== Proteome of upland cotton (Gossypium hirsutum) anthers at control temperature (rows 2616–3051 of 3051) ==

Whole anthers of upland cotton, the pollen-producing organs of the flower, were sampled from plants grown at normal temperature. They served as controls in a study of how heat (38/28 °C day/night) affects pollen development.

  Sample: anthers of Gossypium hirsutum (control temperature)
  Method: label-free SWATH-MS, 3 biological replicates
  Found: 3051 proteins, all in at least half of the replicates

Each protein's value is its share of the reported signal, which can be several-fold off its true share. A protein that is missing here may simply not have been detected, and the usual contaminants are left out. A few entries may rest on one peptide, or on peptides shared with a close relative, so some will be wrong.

2616. LOC107922651 DNA-directed RNA polymerases I and III subunit RPAC1	15 ppm
2617. LOC107925627 EF-hand domain-containing protein	15 ppm
2618. LOC107894289 Polyadenylate-binding protein	15 ppm
2619. A0A1U8LNL2	15 ppm
2620. LOC107959523 E3 ubiquitin-protein ligase RNF170	15 ppm
2621. LOC107887214 Uncharacterized protein	15 ppm
2622. LOC107910972 Importin subunit alpha	14 ppm
2623. LOC121203067 LOW QUALITY PROTEIN: bifunctional protein FolD 4, chloroplastic-like	14 ppm
2624. LOC107945263 Tetraketide alpha-pyrone reductase 2 isoform X1	14 ppm
2625. LOC107899534 pyridoxal 5'-phosphate synthase (glutamine hydrolyzing)	14 ppm
2626. LOC107962627 Uncharacterized protein At2g34160	14 ppm
2627. LOC107930455 Transducin beta-like protein 2	14 ppm
2628. A0A1U8NZ92	14 ppm
2629. LOC107936563 L-ascorbate peroxidase	14 ppm
2630. LOC107933002 cyclin-dependent kinase	14 ppm
2631. LOC107954732 Ras-related protein RABB1c-like	14 ppm
2632. A0A1U8I7S3	14 ppm
2633. LOC107940324 Peptidase S9 prolyl oligopeptidase catalytic domain-containing protein	14 ppm
2634. LOC107951927 Protein MODIFIED TRANSPORT TO THE VACUOLE 1	14 ppm
2635. LOC107939482 Aldehyde oxidase GLOX1	14 ppm
2636. LOC107950433 Pro-apoptotic serine protease NMA111	14 ppm
2637. LOC107951019 GDSL esterase/lipase At1g29670	14 ppm
2638. LOC107925690 Secoisolariciresinol dehydrogenase isoform X1	14 ppm
2639. A0A1U8J893	14 ppm
2640. LOC107890888 1-deoxy-D-xylulose-5-phosphate reductoisomerase	14 ppm
2641. LOC107909460 26S proteasome regulatory subunit RPN10	14 ppm
2642. LOC107954999 Glucose-1-phosphate adenylyltransferase	14 ppm
2643. LOC107904245 Exocyst complex component Sec8	14 ppm
2644. LOC107912592 acetyl-CoA C-acyltransferase	14 ppm
2645. LOC107941101 Oxygen-evolving enhancer protein 3, chloroplastic	14 ppm
2646. LOC107927491 Probable transcription factor PosF21	14 ppm
2647. LOC107946899 Ribonuclease	14 ppm
2648. LOC107897699 Cell division cycle protein 48 homolog	14 ppm
2649. LOC107929674 RGG repeats nuclear RNA binding protein A isoform X1	13 ppm
2650. LOC107909304 Protein STABILIZED1	13 ppm
2651. LOC107890777 Acyl-CoA-binding domain-containing protein 1	13 ppm
2652. LOC107957705 Co-chaperone protein p23	13 ppm
2653. LOC107919848 KH domain-containing protein HEN4 isoform X1	13 ppm
2654. LOC107930061 Ubiquitin carboxyl-terminal hydrolase MINDY-1	13 ppm
2655. LOC107893401 Histone deacetylase 2 isoform X1	13 ppm
2656. LOC107914459 Probable carboxylesterase 18	13 ppm
2657. LOC107955371 Acyl-coenzyme A thioesterase 9, mitochondrial	13 ppm
2658. LOC107915406 Uncharacterized protein LOC107915406	13 ppm
2659. A0A1U8PM91	13 ppm
2660. LOC107904510 Hsp70-Hsp90 organizing protein 3	13 ppm
2661. clpP ATP-dependent Clp protease proteolytic subunit	13 ppm
2662. LOC107898520 Ras-related protein RABH1e	13 ppm
2663. LOC107917920 Polyadenylate-binding protein	13 ppm
2664. LOC107943485 Uncharacterized protein At5g39570	13 ppm
2665. LOC107931605 Acetyl-coenzyme A synthetase	13 ppm
2666. A0A1U8I941	13 ppm
2667. LOC107949186 Beta-xylosidase/alpha-L-arabinofuranosidase 2	13 ppm
2668. LOC107955045 Eukaryotic translation initiation factor 4C	13 ppm
2669. LOC107945662 Pentatricopeptide repeat-containing protein At4g36680, mitochondrial	13 ppm
2670. LOC107962732 SNW/SKI-interacting protein A	13 ppm
2671. LOC107942491 16 kDa phloem protein 1	13 ppm
2672. LOC107901767 Lys-63-specific deubiquitinase BRCC36	13 ppm
2673. LOC107917198 Epidermis-specific secreted glycoprotein EP1	13 ppm
2674. LOC107948680 Probable protein phosphatase 2C 39	13 ppm
2675. LOC107945977 Zeta-carotene desaturase	13 ppm
2676. LOC107962177 cyclin-dependent kinase	13 ppm
2677. LOC107943176 Protein argonaute 4-like	13 ppm
2678. LOC107905507 Tubulin beta chain	13 ppm
2679. LOC107951304 NifU-like protein 1, chloroplastic	13 ppm
2680. LOC107920102 adenylate kinase	13 ppm
2681. LOC107912942 Delta(3,5)-Delta(2,4)-dienoyl-CoA isomerase, peroxisomal	13 ppm
2682. A0A1U8LN82	12 ppm
2683. LOC107945253 Uncharacterized protein isoform X2	12 ppm
2684. A0A1U8KR25	12 ppm
2685. LOC107946505 Anther-specific protein LAT52	12 ppm
2686. LOC107917808 Aspartic proteinase isoform X1	12 ppm
2687. LOC107962818 Desumoylating isopeptidase 1	12 ppm
2688. LOC107925006 NADH:ubiquinone reductase (non-electrogenic)	12 ppm
2689. CFL1 1,3-beta-glucan synthase	12 ppm
2690. LOC107935461 Syntaxin-81 isoform X1	12 ppm
2691. LOC107947071 Translation initiation factor IF-1, chloroplastic	12 ppm
2692. A0A1U8N9C6	12 ppm
2693. LOC107891074 Aldo-keto reductase family 4 member C8 isoform X2	12 ppm
2694. LOC107958779 Stress-response A/B barrel domain-containing protein UP3 isoform X3	12 ppm
2695. LOC107960443 Probable alpha,alpha-trehalose-phosphate synthase [UDP-forming] 7	12 ppm
2696. LOC107941017 ESCRT-related protein CHMP1B	12 ppm
2697. LOC107946848 RING-type E3 ubiquitin transferase	12 ppm
2698. LOC107962183 Sucrose synthase	12 ppm
2699. LOC107946216 Uncharacterized protein isoform X1	12 ppm
2700. LOC107912287 Protein COP1 SUPPRESSOR 2	12 ppm
2701. LOC107918431 Receptor-like kinase LIP2	12 ppm
2702. LOC107904364 Large ribosomal subunit protein bL9c	11 ppm
2703. LOC107963065 Fasciclin-like arabinogalactan protein 14	11 ppm
2704. LOC107936394 Protein HOTHEAD	11 ppm
2705. LOC107909194 Uncharacterized protein At2g34160	11 ppm
2706. A0A1U8IHT9	11 ppm
2707. LOC107898631 Small ribosomal subunit biogenesis GTPase RsgA 1, mitochondrial isoform X1	11 ppm
2708. LOC107914945 Haloacid dehalogenase-like hydrolase domain-containing protein At2g33255 isoform X2	11 ppm
2709. LOC107954596 Elongation factor G, mitochondrial	11 ppm
2710. LOC107961981 N6-mAMP deaminase isoform X1	11 ppm
2711. LOC107896576 14-3-3-like protein GF14 iota	11 ppm
2712. A0A1U8L700	11 ppm
2713. LOC107891328 Carbonic anhydrase	11 ppm
2714. LOC107948762 non-specific serine/threonine protein kinase	11 ppm
2715. LTP3L Non-specific lipid-transfer protein	11 ppm
2716. LOC107925122 Ubiquitin domain-containing protein 7SL RNA1	11 ppm
2717. LOC107925450 Malate dehydrogenase	11 ppm
2718. LOC107887391 Heat shock protein 90-5, chloroplastic isoform X1	11 ppm
2719. LOC107902893 phosphoglycerate mutase (2,3-diphosphoglycerate-independent)	11 ppm
2720. LOC107888744 Tubulin beta chain	11 ppm
2721. LOC107905363 Fructose-bisphosphate aldolase	11 ppm
2722. LOC107945013 Coatomer subunit alpha	11 ppm
2723. LOC107938570 Vacuolar protein sorting-associated protein 25	11 ppm
2724. LOC107929938 Dephospho-CoA kinase	11 ppm
2725. LOC107957961 50S ribosomal protein L31	11 ppm
2726. LOC107933243 Ribosomal protein L19	11 ppm
2727. LOC107924803 GrpE protein homolog	11 ppm
2728. LOC107936222 Cytochrome b5	11 ppm
2729. LOC107905236 Transcription factor VIP1	11 ppm
2730. LOC107949011 50S ribosomal protein L15	11 ppm
2731. LOC107935042 CBS domain-containing protein CBSX2, chloroplastic	11 ppm
2732. LOC107897597 Protein GRIP-like	11 ppm
2733. LOC107918341 Ras-related protein RABA1f	11 ppm
2734. LOC107930432 7-dehydrocholesterol reductase	11 ppm
2735. LOC107954073 THO complex subunit 4A	11 ppm
2736. A0A1U8PIG6	11 ppm
2737. A0A1U8PCD8	11 ppm
2738. LOC107891560 Ran-binding protein 1 homolog b	11 ppm
2739. LOC107888701 Glyceraldehyde-3-phosphate dehydrogenase	11 ppm
2740. LOC107931298 FAM10 family protein At4g22670 isoform X2	11 ppm
2741. A0A1U8LM80	11 ppm
2742. LOC107946892 LOW QUALITY PROTEIN: probable beta-1,4-xylosyltransferase IRX10L	11 ppm
2743. LOC107904786 Cytochrome c	10 ppm
2744. LOC107920491 Pathogenesis-related protein PR-4A	10 ppm
2745. LOC107934195 TBC1 domain family member 8B	10 ppm
2746. LOC107941809 GDSL esterase/lipase At1g29660	10 ppm
2747. LOC107886854 Protein arginine methyltransferase NDUFAF7	10 ppm
2748. LOC107938380 Serine/threonine-protein phosphatase	10 ppm
2749. LOC107908474 26S proteasome non-ATPase regulatory subunit 1 homolog	10 ppm
2750. A0A1U8K0C8	10 ppm
2751. LOC107941590 Metacaspase-9	10 ppm
2752. LOC107895276 Thioredoxin	10 ppm
2753. LOC107909816 Glyceraldehyde-3-phosphate dehydrogenase	10 ppm
2754. LOC107914325 Probable 2-oxoglutarate-dependent dioxygenase At3g50210 isoform X2	10 ppm
2755. LOC107958058 DnaJ homolog subfamily B member 13	10 ppm
2756. LOC107957078 Glutamine synthetase	10 ppm
2757. LOC107913967 Eukaryotic translation initiation factor 3 subunit D	10 ppm
2758. EPSPS 3-phosphoshikimate 1-carboxyvinyltransferase	10 ppm
2759. LOC107930929 Stress-related protein-like	9.9 ppm
2760. LOC107899512 Threonine dehydratase	9.9 ppm
2761. LOC107898797 Probable beta-D-xylosidase 5	9.8 ppm
2762. LOC107962490 Ubiquitin-fold modifier 1	9.8 ppm
2763. LOC107959377 Flagellar radial spoke protein 5 isoform X1	9.8 ppm
2764. LOC107950632 carotenoid 9,10-dioxygenase	9.7 ppm
2765. LOC107891369 histidinol-phosphate transaminase	9.7 ppm
2766. LOC107926183 Subtilisin-like protease SBT5.4 isoform X1	9.7 ppm
2767. LOC107945172 PB1 domain-containing protein	9.7 ppm
2768. LOC107932879 Golgin candidate 1 isoform X2	9.7 ppm
2769. LOC107889729 Protein MODIFIER OF SNC1 11	9.6 ppm
2770. LOC107933993 Polygalacturonase	9.6 ppm
2771. LOC107905356 Histone deacetylase HDT3 isoform X4	9.6 ppm
2772. LOC107959905 Protein SIEVE ELEMENT OCCLUSION B	9.6 ppm
2773. LOC107892025 Cytochrome P450 CYP736A12	9.6 ppm
2774. LOC107950240 Ras-related protein Rab11C isoform X1	9.6 ppm
2775. LOC107910718 BZIP transcription factor 29	9.5 ppm
2776. A0A1U8HXK7	9.5 ppm
2777. LOC107917792 Polyubiquitin	9.4 ppm
2778. LOC107959013 Exosome complex component RRP41-like	9.4 ppm
2779. LOC107938613 PH and SEC7 domain-containing protein isoform X2	9.4 ppm
2780. LOC107927760 DUF7081 domain-containing protein	9.4 ppm
2781. LOC107914717 Probable aldo-keto reductase 2	9.3 ppm
2782. LOC107927996 Translocon-associated protein subunit alpha	9.3 ppm
2783. LOC107945813 Protein CHAPERONE-LIKE PROTEIN OF POR1, chloroplastic isoform X1	9.3 ppm
2784. LOC107951807 Profilin	9.2 ppm
2785. LOC107937951 Exosome complex exonuclease RRP46 homolog	9.2 ppm
2786. A0A1U8LLF0	9.1 ppm
2787. LOC107888858 Sulfite oxidase	9.1 ppm
2788. LOC107926887 Nodal modulator 1	9.1 ppm
2789. LOC107930855 Beta-galactosidase	9 ppm
2790. LOC107954781 Exosome complex exonuclease RRP44 homolog A	9 ppm
2791. LOC107897900 PI-PLC X domain-containing protein At5g67130 isoform X1	9 ppm
2792. LOC107910269 Lysine--tRNA ligase	9 ppm
2793. LOC107920212 Uncharacterized protein At2g17340 isoform X1	8.9 ppm
2794. LOC107940022 Protein CDI	8.8 ppm
2795. LOC107912059 Calnexin homolog isoform X1	8.8 ppm
2796. LOC107919824 Pentatricopeptide repeat-containing protein At4g38150	8.7 ppm
2797. LOC107888070 LOW QUALITY PROTEIN: 4-coumarate--CoA ligase-like 1	8.7 ppm
2798. LOC107886536 Paramyosin	8.7 ppm
2799. LOC107927755 26S proteasome non-ATPase regulatory subunit 1 homolog	8.7 ppm
2800. LOC107959805 procollagen-proline 4-dioxygenase	8.7 ppm
2801. A0A1U8JJI0	8.7 ppm
2802. LOC107946580 Aldehyde oxidase GLOX	8.7 ppm
2803. LOC107899075 Probable ribosomal protein S11, mitochondrial	8.7 ppm
2804. LOC107910534 Methyltransferase-like protein 13	8.6 ppm
2805. LOC107939655 ISWI chromatin-remodeling complex ATPase CHR11	8.6 ppm
2806. A0A1U8IGV5	8.5 ppm
2807. LOC107914591 60S ribosomal protein L5	8.4 ppm
2808. LOC107897297 Translocon-associated protein subunit beta	8.4 ppm
2809. LOC107945027 diaminopimelate decarboxylase	8.4 ppm
2810. LOC107910223 Protein DCL homolog, chloroplastic isoform X1	8.3 ppm
2811. A0A1U8JJX4	8.3 ppm
2812. LOC107922481 Stomatin-like protein 2, mitochondrial	8.2 ppm
2813. LOC107911343 beta-ketoacyl-[acyl-carrier-protein] synthase I	8.2 ppm
2814. LOC107938280 50S ribosomal protein L13, chloroplastic	8.1 ppm
2815. LOC107927284 Acyl-CoA-binding domain-containing protein 4	8.1 ppm
2816. A0A1U8HNK4	8.1 ppm
2817. LOC107917827 Heterogeneous nuclear ribonucleoprotein 1 isoform X1	8.1 ppm
2818. LOC107928911 Vacuolar sorting protein 18	8.1 ppm
2819. A0A1U8MP18	8.1 ppm
2820. A0A1U8JX37	8 ppm
2821. LOC107904999 Prolyl-tRNA synthetase associated domain-containing protein 1	8 ppm
2822. LOC107956342 Auxin-induced in root cultures protein 12	8 ppm
2823. A0A1U8KYM4	8 ppm
2824. LOC107922844 Probable methyltransferase PMT27 isoform X1	8 ppm
2825. LOC107935841 Glyceraldehyde-3-phosphate dehydrogenase	8 ppm
2826. LOC107948717 UBP1-associated protein 2C	8 ppm
2827. LOC107937572 L-ascorbate oxidase homolog	8 ppm
2828. LOC107948874 diaminopimelate epimerase	8 ppm
2829. LOC107904869 Cinnamoyl-CoA reductase 1	8 ppm
2830. A0A3Q7ZZ41	7.9 ppm
2831. A0A1U8NVT6	7.9 ppm
2832. A0A1U8KEQ7	7.9 ppm
2833. LOC107905017 Delta-aminolevulinic acid dehydratase	7.9 ppm
2834. LOC107958193 A-kinase anchor protein 17A isoform X1	7.9 ppm
2835. LOC107940331 NifU-like protein 2, chloroplastic	7.8 ppm
2836. LOC107886278 Ubiquitin-conjugating enzyme E2 variant 1A	7.8 ppm
2837. LOC107956619 Rho GDP-dissociation inhibitor 1	7.8 ppm
2838. LOC107925449 Tunicamycin induced 1	7.8 ppm
2839. LOC107906595 Neutral ceramidase	7.7 ppm
2840. LOC107886254 DNA-directed RNA polymerases II and IV subunit 5A-like	7.7 ppm
2841. A0A1U8K420	7.6 ppm
2842. LOC107889325 phosphoribosylaminoimidazole carboxylase	7.6 ppm
2843. A0A1U8M5Q2	7.5 ppm
2844. A0A1U8KWP8	7.4 ppm
2845. LOC107890513 peptidylprolyl isomerase	7.3 ppm
2846. LOC107901235 Probable polyol transporter 6	7.3 ppm
2847. LOC107932387 Dihydrolipoamide acetyltransferase component of pyruvate dehydrogenase complex	7.3 ppm
2848. LOC107914696 Plant UBX domain-containing protein 11	7.2 ppm
2849. LOC107933223 Pectinesterase	7.2 ppm
2850. LOC107953900 17.1 kDa class II heat shock protein	7.2 ppm
2851. LOC107952591 Transmembrane protein	7.2 ppm
2852. A0A1U8ILQ0	7.1 ppm
2853. LOC107932825 Aldehyde oxidase GLOX1	7.1 ppm
2854. LOC107927151 Lactoylglutathione lyase	7 ppm
2855. LTP7 Non-specific lipid-transfer protein	7 ppm
2856. A0A1U8HTG2	7 ppm
2857. LOC107917837 Isopentenyl-diphosphate delta-isomerase	6.9 ppm
2858. LOC107899272 UDP-glucuronate decarboxylase	6.9 ppm
2859. LOC107937370 Late embryogenesis abundant protein 2	6.9 ppm
2860. LOC107929812 Ferredoxin-thioredoxin reductase, variable chain	6.9 ppm
2861. LOC107908893 Polyadenylate-binding protein	6.9 ppm
2862. LOC107932815 Transmembrane protein	6.9 ppm
2863. LOC107905976 Endoplasmic reticulum oxidoreductin-1-like	6.8 ppm
2864. LOC107897416 Oligouridylate-binding protein 1B isoform X1	6.7 ppm
2865. LOC107890785 Molybdate-anion transporter	6.7 ppm
2866. LOC107944192 Phospholipid:diacylglycerol acyltransferase 1	6.7 ppm
2867. LOC107919935 Coatomer subunit gamma	6.7 ppm
2868. LOC107930732 Uncharacterized protein isoform X1	6.7 ppm
2869. LOC107932997 Protein arginine N-methyltransferase	6.7 ppm
2870. LOC107900587 Aminomethyltransferase	6.7 ppm
2871. LOC107909640 alpha,alpha-trehalose-phosphate synthase (UDP-forming)	6.6 ppm
2872. A0A1U8I6W9	6.6 ppm
2873. LOC107939037 Importin subunit alpha	6.6 ppm
2874. LOC107936958 Peptidyl-prolyl cis-trans isomerase	6.5 ppm
2875. atp8 H(+)-transporting two-sector ATPase	6.5 ppm
2876. LOC107958279 glucan endo-1,3-beta-D-glucosidase	6.4 ppm
2877. LOC107904771 Transmembrane protein	6.3 ppm
2878. LOC107915775 Dihydrolipoamide acetyltransferase component of pyruvate dehydrogenase complex	6.3 ppm
2879. LOC107925433 Uncharacterized protein At3g49720-like	6.3 ppm
2880. A0A1U8IWW2	6.3 ppm
2881. LOC107900724 Clustered mitochondria protein homolog	6.1 ppm
2882. A0A1U8MA20	6.1 ppm
2883. LOC107916418 Subtilisin-like protease SBT1.4	6 ppm
2884. LOC107954949 Heat shock protein 90-6, mitochondrial	6 ppm
2885. LOC107945041 Translocase of chloroplast 120, chloroplastic	6 ppm
2886. LOC107926973 Superoxide dismutase copper chaperone	5.9 ppm
2887. LOC107936883 BSD domain-containing protein 1	5.9 ppm
2888. psaC Photosystem I iron-sulfur center	5.9 ppm
2889. LOC107894667 Acyltransferase-like protein At1g54570, chloroplastic	5.9 ppm
2890. LOC107943419 DUF642 domain-containing protein	5.9 ppm
2891. LOC107890651 transaldolase	5.9 ppm
2892. LOC107960480 Glycine-rich cell wall structural protein	5.9 ppm
2893. LOC107929374 RGG repeats nuclear RNA binding protein A	5.8 ppm
2894. LOC107906692 Ferredoxin	5.8 ppm
2895. LOC107950250 Heat shock cognate 70 kDa protein 2	5.8 ppm
2896. LOC107892821 glucan endo-1,3-beta-D-glucosidase	5.7 ppm
2897. LOC107954715 Pyruvate kinase	5.7 ppm
2898. LOC107920816 Inorganic pyrophosphatase TTM2	5.7 ppm
2899. LOC107913599 T-complex protein 1 subunit eta	5.7 ppm
2900. LOC107949682 peptide-methionine (S)-S-oxide reductase	5.6 ppm
2901. LOC107917980 Prolyl endopeptidase	5.6 ppm
2902. LOC107927140 Heat shock protein 90-1	5.6 ppm
2903. LOC107920262 ATP-dependent Clp protease ATP-binding subunit CLPT2, chloroplastic	5.5 ppm
2904. LOC107925838 Ankyrin repeat and SAM domain-containing protein 6 isoform X1	5.5 ppm
2905. LOC107886513 Glyceraldehyde-3-phosphate dehydrogenase	5.4 ppm
2906. LOC107898883 Serine/threonine-protein phosphatase	5.4 ppm
2907. GST glutathione transferase	5.4 ppm
2908. LOC107932255 O-acyltransferase	5.3 ppm
2909. LOC107891322 Uncharacterized protein	5.2 ppm
2910. A0A1U8NMT5	5.1 ppm
2911. A0A1U8L9K0	5.1 ppm
2912. LOC107962106 Very-long-chain aldehyde decarbonylase CER1	5.1 ppm
2913. LOC107936360 Translin-associated protein X isoform X2	5.1 ppm
2914. BCP1 Blue copper protein	5.1 ppm
2915. LOC107905398 Pathogenesis-related thaumatin-like protein 3.5	5 ppm
2916. A0A1U8HUJ5	5 ppm
2917. LOC107909001 Ferredoxin-thioredoxin reductase, variable chain	5 ppm
2918. LOC107920237 Ubiquitin carboxyl-terminal hydrolase	5 ppm
2919. LOC107928375 Ribokinase	4.9 ppm
2920. LOC107939077 procollagen-proline 4-dioxygenase	4.9 ppm
2921. LOC107906722 Outer envelope protein 80, chloroplastic	4.8 ppm
2922. LOC107961649 PHD finger protein ALFIN-LIKE	4.8 ppm
2923. LOC107937912 Putative gamma-glutamylcyclotransferase	4.8 ppm
2924. LOC107963804 Mitogen-activated protein kinase	4.8 ppm
2925. LOC107924445 Eukaryotic peptide chain release factor GTP-binding subunit ERF3A isoform X1	4.8 ppm
2926. LOC107927473 phosphoglycerate mutase (2,3-diphosphoglycerate-independent)	4.8 ppm
2927. A0A1U8PJK4	4.7 ppm
2928. LOC107929849 WD repeat-containing protein VIP3	4.7 ppm
2929. LOC107927817 Adenylyl cyclase-associated protein	4.7 ppm
2930. LOC107958961 Probable sugar phosphate/phosphate translocator At4g32390	4.6 ppm
2931. LOC107916832 PSME3-interacting protein	4.6 ppm
2932. LOC107928880 Histone deacetylase	4.6 ppm
2933. A0A1U8KJQ7	4.5 ppm
2934. LOC107946640 Pectinesterase	4.4 ppm
2935. LOC107951588 Craniofacial development protein 1	4.4 ppm
2936. LOC107912538 peptidylprolyl isomerase	4.3 ppm
2937. LOC107911856 Nucleolin	4.2 ppm
2938. LOC107899697 Large ribosomal subunit protein mL54	4.2 ppm
2939. LOC107888029 Pectinesterase	4.1 ppm
2940. LOC107949230 Thioredoxin X, chloroplastic	4.1 ppm
2941. LOC107951581 Mediator of RNA polymerase II transcription subunit 22b	4.1 ppm
2942. LOC107948643 Thioredoxin	4.1 ppm
2943. LOC107948512 40S ribosomal protein S5	4 ppm
2944. LOC107951850 Protein ROOT HAIR DEFECTIVE 3 homolog	4 ppm
2945. LOC107920612 Calreticulin	4 ppm
2946. LOC107947944 OVARIAN TUMOR DOMAIN-containing deubiquitinating enzyme 5	4 ppm
2947. LOC107915126 Histone H1	4 ppm
2948. LOC107903474 Acetolactate synthase small subunit 2, chloroplastic	3.9 ppm
2949. LOC107916368 Cysteine-rich repeat secretory protein 38	3.8 ppm
2950. LOC107961512 Non-specific lipid-transfer protein 13	3.8 ppm
2951. A0A1U8K2K0	3.8 ppm
2952. LOC107933917 UDP-glucose 4,6-dehydratase	3.7 ppm
2953. LOC107892382 Biotin carboxyl carrier protein of acetyl-CoA carboxylase	3.7 ppm
2954. LOC107932403 Ubiquitin receptor RAD23	3.7 ppm
2955. LOC107932901 Uncharacterized protein	3.7 ppm
2956. GT12 Trihelix transcription factor	3.7 ppm
2957. LOC107910611 CREG-like beta-barrel domain-containing protein	3.6 ppm
2958. LOC107962242 14-3-3-like protein	3.6 ppm
2959. LOC107893281 Acyl-CoA-binding domain-containing protein 4	3.6 ppm
2960. LOC107926886 SWR1-complex protein 4 isoform X2	3.5 ppm
2961. LOC107932439 pyruvate decarboxylase	3.5 ppm
2962. LOC107890867 Annexin	3.3 ppm
2963. LOC107928893 Protein CYPRO4	3.3 ppm
2964. LOC107917168 Glycine-rich protein 23-like	3.3 ppm
2965. LOC107963817 Ycf54-like protein	3.2 ppm
2966. LOC107913855 Nascent polypeptide-associated complex subunit beta	3.2 ppm
2967. LOC107939360 26S proteasome non-ATPase regulatory subunit 1 homolog	3.2 ppm
2968. LOC107961834 Small ribosomal subunit protein uS2	3.2 ppm
2969. LOC107918077 Indole-3-acetic acid-amido synthetase GH3.6	3.1 ppm
2970. LOC107962449 DUF4057 domain-containing protein	3.1 ppm
2971. LOC107928581 Preprotein translocase subunit SECE1	3 ppm
2972. LOC107912675 60S ribosomal protein L18a	3 ppm
2973. A0A1U8KE96	3 ppm
2974. MPK28 mitogen-activated protein kinase	3 ppm
2975. LOC107886527 Eukaryotic translation initiation factor 4B2	3 ppm
2976. LOC107920497 Ubiquitin receptor RAD23	2.9 ppm
2977. LOC107897244 Heat shock 70 kDa protein 14	2.8 ppm
2978. LOC107943609 Uncharacterized protein LOC107943609	2.8 ppm
2979. LOC107911820 chorismate mutase	2.8 ppm
2980. LOC107930744 Protein TONNEAU 1b	2.7 ppm
2981. LOC107905861 GBF-interacting protein 1 N-terminal domain-containing protein	2.7 ppm
2982. LOC107962752 Elongation factor Ts, mitochondrial	2.5 ppm
2983. A0A1U8IZJ3	2.5 ppm
2984. LOC107941697 CBM20 domain-containing protein	2.5 ppm
2985. petA Cytochrome f	2.5 ppm
2986. A0A1U8P8V4	2.5 ppm
2987. LOC107925641 ubiquitinyl hydrolase 1	2.5 ppm
2988. LOC107950603 Glycosyltransferase	2.4 ppm
2989. LOC107949224 Protein FAR1-RELATED SEQUENCE	2.3 ppm
2990. LOC107904295 Late embryogenesis abundant protein 47	2.3 ppm
2991. LOC107937771 Clathrin light chain	2.3 ppm
2992. A0A1U8JKL0	2.2 ppm
2993. LOC107920028 Protein MODIFIER OF SNC1 11 isoform X1	2.2 ppm
2994. LOC107948914 NADPH-dependent aldo-keto reductase, chloroplastic	2.2 ppm
2995. LOC107960338 26S proteasome non-ATPase regulatory subunit 1 homolog	2.1 ppm
2996. LOC107952038 Aspartic proteinase Asp1	2.1 ppm
2997. A0A1U8PLJ3	2.1 ppm
2998. LOC107922717 Uncharacterized protein	2 ppm
2999. LOC107950214 DNA sliding clamp PCNA	2 ppm
3000. vacInv2 beta-fructofuranosidase	2 ppm
3001. LOC107934311 AT-hook motif nuclear-localized protein	2 ppm
3002. PPI Peptidyl-prolyl cis-trans isomerase	1.8 ppm
3003. LOC107958543 Ran-binding protein 1 homolog a	1.8 ppm
3004. LOC107952026 Thioredoxin M-type, chloroplastic	1.8 ppm
3005. LOC107952710 40S ribosomal protein S8	1.8 ppm
3006. LOC107908774 Coatomer subunit gamma	1.8 ppm
3007. LOC107890561 Endochitinase EP3	1.7 ppm
3008. LOC107917648 Dirigent protein	1.7 ppm
3009. LOC107930365 dynamin GTPase	1.7 ppm
3010. LOC107937910 Selenoprotein H	1.7 ppm
3011. LOC107890446 starch synthase	1.7 ppm
3012. A0A1U8PSF1	1.6 ppm
3013. LOC107939138 glucan endo-1,3-beta-D-glucosidase	1.6 ppm
3014. LOC107891772 Syntaxin-61 isoform X1	1.5 ppm
3015. LOC107905868 Chlorophyll a-b binding protein, chloroplastic	1.5 ppm
3016. LOC107925236 Clathrin light chain	1.5 ppm
3017. A0A1U8NUM0	1.5 ppm
3018. A0A1U8MG57	1.5 ppm
3019. LOC107910595 Pectinesterase	1.5 ppm
3020. LOC107925625 Pectinesterase inhibitor	1.5 ppm
3021. LOC107934541 Tropinone reductase homolog At5g06060	1.4 ppm
3022. LOC107906316 Probable ADP-ribosylation factor GTPase-activating protein AGD13 isoform X1	1.4 ppm
3023. LOC107900679 Methyltransferase	1.3 ppm
3024. LOC107945476 Protein Mpv17	1.3 ppm
3025. LOC107922504 5-formyltetrahydrofolate cyclo-ligase-like protein COG0212	1.2 ppm
3026. LOC107955219 Uncharacterized protein	1.2 ppm
3027. LOC107955470 Protein OSB2, chloroplastic	1.2 ppm
3028. LOC107920690 (+)-delta-cadinene synthase	1.2 ppm
3029. LOC107949225 AT-rich interactive domain-containing protein 6 isoform X2	1.2 ppm
3030. LOC107958686 Uncharacterized protein At2g34160	1.1 ppm, detected in 2 of 3
3031. LOC107918628 Cytochrome P450 704B1	1 ppm
3032. A0A1U8L3R1	1 ppm
3033. LOC107927951 Ubiquitin recognition factor in ER-associated degradation protein 1 isoform X1	1 ppm
3034. LOC107918812 Photosynthetic NDH subunit of lumenal location 2, chloroplastic	1 ppm
3035. LOC107955246 Uncharacterized protein isoform X1	0.94 ppm, detected in 2 of 3
3036. LOC107916059 Serine/threonine-protein kinase BLUS1	0.92 ppm
3037. LOC107937420 Leucine carboxyl methyltransferase 1 homolog	0.88 ppm, detected in 2 of 3
3038. LOC107955733 Fimbrin-5 isoform X1	0.82 ppm
3039. LOC107909482 Aspartyl protease family protein 1	0.79 ppm
3040. LOC107920031 RING-type E3 ubiquitin transferase	0.71 ppm, detected in 2 of 3
3041. LOC107917786 50S ribosomal protein L24, chloroplastic	0.66 ppm
3042. LOC107911368 Pectinesterase	0.61 ppm
3043. LOC107938502 DNA damage-binding protein 1a	0.61 ppm
3044. A0A1U8LTS8	0.61 ppm
3045. LOC107908343 V-type proton ATPase subunit G	0.55 ppm
3046. LOC107923442 Chlorophyll a-b binding protein, chloroplastic	0.5 ppm
3047. A0A1U8MSM9	0.48 ppm, detected in 2 of 3
3048. LOC107937160 Ankyrin-1	0.44 ppm, detected in 2 of 3
3049. LOC107937085 COBW domain-containing protein 1 isoform X1	0.4 ppm, detected in 2 of 3
3050. LOC107949077 Eukaryotic translation initiation factor 4B3	0.35 ppm, detected in 2 of 3
3051. LOC107893023 Paired amphipathic helix protein Sin3-like 2 isoform X1	0.33 ppm, detected in 2 of 3